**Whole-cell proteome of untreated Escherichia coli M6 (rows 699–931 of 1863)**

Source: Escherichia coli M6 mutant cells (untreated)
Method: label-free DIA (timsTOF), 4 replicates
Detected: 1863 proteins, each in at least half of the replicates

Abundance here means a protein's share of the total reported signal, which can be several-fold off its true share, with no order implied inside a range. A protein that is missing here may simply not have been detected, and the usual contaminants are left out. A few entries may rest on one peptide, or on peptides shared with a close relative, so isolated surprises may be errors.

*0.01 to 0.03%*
aldB [P37685]
anmK [P77570]
apaH [P05637]
aphA [P0AE22]
argG [P0A6E4]
aroE [P15770]
asnB [P22106]
atoC [Q06065]
bamC [P0A903]
bepA [P66948]
bfr [P0ABD3]
bolA [P0ABE2]
btsR [P0AFT5]
coaBC [P0ABQ0]
cpxR [P0AE88]
cspC [P0A9Y6]
csqR [P32144]
curA [P76113]
cydD [P29018]
cysB [P0A9F3]
cysE [P0A9D4]
cysQ [P22255]
dadX [P29012]
damX [P11557]
dcp [P24171]
dcuR [P0AD01]
dcyD [P76316]
dhaK [P76015]
dhaM [P37349]
diaA [P66817]
dtd [P0A6M4]
dut [P06968]
exuR [P0ACL2]
fadR [P0A8V6]
fnr [P0A9E5]
folD [P24186]
folP [P0AC13]
fpr [P28861]
frmR [P0AAP3]
frsA [P04335]
fruK [P0AEW9]
ftsE [P0A9R7]
ftsN [P29131]
ftsY [P10121]
gabT [P22256]
gadC [P63235]
gcvH [P0A6T9]
glmU [P0ACC7]
glpT [P08194]
glpX [P0A9C9]
gltI [P37902]
gmk [P60546]
gnsB [P77695]
gor [P06715]
gpmB [P0A7A2]
grxA [P68688]
gstA [P0A9D2]
guaC [P60560]
gutQ [P17115]
hchA [P31658]
helD [P15038]
hflC [P0ABC3]
hflK [P0ABC7]
hfq [P0A6X3]
hmp [P24232]
hpt [P0A9M2]
hrpA [P43329]
hsdM [P08957]
hspQ [P0AB20]
hybD [P37182]
hybE [P0AAN1]
hybO [P69741]
hypE [P24193]
iaaA [P37595]
ibaG [P0A9W6]
ibpB [P0C058]
iraP [P0AAN9]
ispA [P22939]
katE [P21179]
kdsB [P04951]
kdsD [P45395]
lepB [P00803]
lolB [P61320]
lolD [P75957]
lptD [P31554]
lpxD [P21645]
lpxM [P24205]
lsrB [P76142]
lysC [P08660]
malK [P68187]
manA [P00946]
manY [P69801]
map [P0AE18]
mdaB [P0AEY5]
mdoD [P40120]
metE [P25665]
metH [P13009]
mglA [P0AAG8]
minC [P18196]
mlaA [P76506]
mrcB [P02919]
mrr [P24202]
msbA [P60752]
msrA [P0A744]
murD [P14900]
murG [P17443]
murI [P22634]
murQ [P76535]
mutS [P23909]
nadC [P30011]
nadE [P18843]
nagA [P0AF18]
nagD [P0AF24]
nagZ [P75949]
nanE [P0A761]
nanM [P39371]
napA [P33937]
nemA [P77258]
nirB [P08201]
nrdR [P0A8D0]
nudF [Q93K97]
nuoA [P0AFC3]
osmY [P0AFH8]
oxyR [P0ACQ4]
pcnB [P0ABF1]
pfkB [P06999]
pncC [P0A6G3]
pntA [P07001]
potD [P0AFK9]
ppiB [P23869]
ppk [P0A7B1]
ppx [P0AFL6]
proA [P07004]
proB [P0A7B5]
proQ [P45577]
pspE [P23857]
pspF [P37344]
pssA [P23830]
ptsN [P69829]
purL [P15254]
purR [P0ACP7]
purU [P37051]
queC [P77756]
rapZ [P0A894]
rbsA [P04983]
recA [P0A7G6]
rfbB [P37759]
rffH [P61887]
rhlB [P0A8J8]
rhlE [P25888]
ribD [P25539]
rihC [P22564]
rlmB [P63177]
rlmJ [P37634]
rlpA [P10100]
rluB [P37765]
rluF [P32684]
rnpA [P0A7Y8]
rodZ [P27434]
rpoZ [P0A800]
rsfS [P0AAT6]
rsgA [P39286]
rsmC [P39406]
rsmH [P60390]
rstA [P52108]
sdaA [P16095]
sdaC [P0AAD6]
secY [P0AGA2]
selA [P0A821]
selD [P16456]
seqA [P0AFY8]
smpB [P0A832]
ssnA [Q46812]
tas [P0A9T4]
tdcC [P0AAD8]
thiI [P77718]
tldD [P0AGG8]
tmk [P0A720]
topA [P06612]
topB [P14294]
trhP [P76403]
trpA [P0A877]
trpS [P00954]
truD [Q57261]
tyrR [P07604]
ubiC [P26602]
ubiD [P0AAB4]
ubiG [P17993]
usg [P08390]
uspC [P46888]
uvrA [P0A698]
valS [P07118]
xdhB [Q46800]
yaaA [P0A8I3]
yahJ [P77554]
ybhB [P12994]
ybhC [P46130]
ybhG [P75777]
ybiB [P30177]
yccJ [P0AB14]
yccU [P75874]
yceB [P0AB26]
ydbK [P52647]
ydcY [P64455]
ydhR [P0ACX3]
yeaY [P0AA91]
yecM [P52007]
yedD [P31063]
yeiE [P0ACR4]
yejK [P33920]
ygaM [P0ADQ7]
ygeW [Q46803]
ygeX [P66899]
ygiS [Q46863]
yhfK [P45537]
yhjJ [P37648]
yiaD [P37665]
yibA [P0ADK6]
yibN [P0AG27]
yidA [P0A8Y5]
yieP [P31475]
yjbJ [P68206]
yjdC [P0ACU7]
yjhU [P39356]
ynfD [P76172]
yniA [P77739]
yoaB [P0AEB7]
ypfH [P76561]
yphC [P77360]
yqeA [Q46807]
yqgE [P0A8W5]
zapB [P0AF36]
zur [P0AC51]